## Toxoplasma gondii TGGT1_279400 putative glutaredoxin

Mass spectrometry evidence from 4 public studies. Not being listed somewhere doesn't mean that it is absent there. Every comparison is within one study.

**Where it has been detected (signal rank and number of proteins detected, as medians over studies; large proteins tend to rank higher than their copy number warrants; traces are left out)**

  tachyzoites: #1100 of 4400 (3 studies, 1000 to 1500)
  cultured cells: #850 of 2600 (1 study)

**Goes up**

  iron depletion (deferoxamine) vs control [Toxoplasma gondii GT1 tachyzoites purified from infected human foreskin fibroblast cultures]: 1.5x (n=3)